# Rattus norvegicus Hip1r – Huntingtin interacting protein 1 related

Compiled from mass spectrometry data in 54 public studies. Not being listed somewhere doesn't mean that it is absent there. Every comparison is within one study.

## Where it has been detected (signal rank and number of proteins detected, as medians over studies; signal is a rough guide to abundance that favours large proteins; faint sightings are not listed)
- INS-1 cells: no. 280 of 5000 (1 study)
- neurointermediate lobe of pituitary: no. 600 of 7400 (2 studies, 440 to 760)
- INS-1E cells: no. 680 of 6300 (2 studies, 230 to 1100)
- RCS cells: no. 560 of 3400 (1 study)
- medial prefrontal cortex: no. 730 of 4500 (1 study)
- oligodendrocyte precursor cells: no. 650 of 3400 (1 study)
- spinal cord: no. 1200 of 6700 (2 studies, 54 to 2400)
- cerebellar white matter: no. 1200 of 4900 (1 study)
- cortical neurons: no. 1200 of 4700 (1 study)
- cerebellum molecular layer: no. 1400 of 5100 (1 study)
- prostate: no. 1300 of 3900 (1 study)
- left ventricle: no. 1700 of 5400 (1 study)
- trigeminal ganglion: no. 1600 of 4800 (1 study)
- right ventricle: no. 1700 of 5300 (1 study)
- hippocampus: no. 1600 of 4600 (8 studies, middle half 810 to 2100)
- left atrium: no. 1800 of 5600 (1 study)
- nucleus accumbens: no. 1900 of 5900 (2 studies, 1200 to 2600)
- PC12 cells: no. 1600 of 3900 (1 study)
- right atrium: no. 1900 of 5700 (1 study)
- spermatids: no. 1700 of 4200 (1 study)
- heart: no. 2000 of 5500 (4 studies, 960 to 2600)
- neocortex: no. 1600 of 3300 (1 study)
- spermatocytes: no. 1800 of 4300 (1 study)
- frontal cortex: no. 2100 of 5800 (2 studies, 1200 to 3000)
- glomerulus: no. 2200 of 6200 (1 study)
- heart left ventricle: no. 1700 of 3300 (3 studies, 1200 to 2100)
- submandibular gland: no. 2000 of 4700 (1 study)
- cardiomyocytes: no. 1900 of 4000 (3 studies, 940 to 2600)
- lung: no. 2600 of 7600 (2 studies, 2500 to 2800)
- cerebral cortex: no. 1900 of 3900 (1 study)
- medial amygdala: no. 2100 of 4500 (1 study)
- cultured neuronal cells: no. 2500 of 6300 (1 study)
- liver: no. 2400 of 5200 (2 studies, 2200 to 2700)
- brain: no. 2200 of 3900 (3 studies, 1900 to 2400)
- kidney: no. 3000 of 7300 (3 studies, 1700 to 3900)
- Sertoli cells: no. 2400 of 4400 (1 study)
- astrocytes: no. 2300 of 3700 (1 study)
- bone marrow mesenchymal stromal cells: no. 3400 of 7300 (1 study)
- kidney tubules: no. 3400 of 5900 (1 study)
- testis: no. 3700 of 5600 (1 study)
- heart primordium: no. 5000 of 7200 (1 study)

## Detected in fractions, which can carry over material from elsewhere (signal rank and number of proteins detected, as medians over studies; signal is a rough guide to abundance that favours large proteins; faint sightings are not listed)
- hippocampus, synaptoneurosomes: no. 660 of 3800 (1 study)
- INS-1E cells, cytoplasm: no. 890 of 6800 (1 study)
- frontal cortex, synaptosomes: no. 1200 of 6700 (1 study)
- INS-1E cells, nucleus: no. 1500 of 9300 (1 study)
- INS-1E cells, membranes: no. 1500 of 9300 (1 study)
- L6 myoblasts, membranes: no. 1300 of 6200 (1 study)

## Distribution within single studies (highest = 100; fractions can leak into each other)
- fractions of INS-1E cells: cytoplasm 100, whole 55, nucleus 51, membranes 40

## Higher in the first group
- membrane-enriched fraction of rat L6 myoblast cell line differentiated into myotubes; 3 days of differentiation vs undifferentiated myoblasts: 1.3x (n=3)
- membrane-enriched fraction of rat L6 myoblast cell line differentiated into myotubes; 7-day myotubes vs undifferentiated myoblasts: 1.8x (n=3)

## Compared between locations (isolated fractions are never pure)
- Rattus norvegicus brain; synaptic vesicle fraction vs synaptosome fraction: 1.7x lower (n=3)
- Rattus norvegicus; cardiac fibroblasts vs cardiomyocytes: 1.7x lower (n=3)
- Rattus norvegicus INS-1E cells; membrane fraction vs total lysate: 1.7x lower (n=3)
- Rattus norvegicus; tubules vs glomeruli, after ex vivo perifusion: 3x lower (n=3)